**Bacillus subtilis Phosphoribosylformylglycinamidine cyclo-ligase (purM)**

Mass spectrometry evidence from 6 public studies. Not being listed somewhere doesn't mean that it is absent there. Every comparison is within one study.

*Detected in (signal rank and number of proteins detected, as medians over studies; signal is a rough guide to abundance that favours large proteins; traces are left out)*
pellicle biofilm — no. 260 of 2500 (1 study)
cultured cells — no. 440 of 1600 (3 studies, 260 to 1000)
spores — no. 1100 of 1800 (1 study)

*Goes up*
Bacillus subtilis 168 cells grown in LB | transition phase vs late exponential phase, wild type | 2.1x (n=4)
Bacillus subtilis 168 cells grown in LB | transition phase vs late exponential phase, ymcA deletion | 5.9x (n=4)
pellicle biofilm of Bacillus subtilis NCIB 3610 | 20 h vs 8 h of biofilm growth | 2.1x (n=3)

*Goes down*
Bacillus subtilis 168 cells grown in LB | ymcA deletion vs wild type, late exponential phase | 2.5x (n=4)